## CDK5RAP3 – CDK5 regulatory subunit associated protein 3, Equus caballus

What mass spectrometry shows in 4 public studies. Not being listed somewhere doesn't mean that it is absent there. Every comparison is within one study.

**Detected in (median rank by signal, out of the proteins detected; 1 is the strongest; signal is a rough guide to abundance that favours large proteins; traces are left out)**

superficial digital flexor tendon  no. 2000 of 4600 (1 study)
deep digital flexor tendon  no. 1900 of 3900 (1 study)
left ventricle  no. 2200 of 4500 (1 study)
common digital extensor tendon  no. 2100 of 3800 (1 study)
myofibroblasts  no. 2000 of 3200 (1 study)
left atrium  no. 2400 of 4500 (1 study)
articular cartilage  no. 2000 of 3000 (1 study)
right ventricle  no. 2700 of 4600 (1 study)
right atrium  no. 2700 of 4800 (1 study)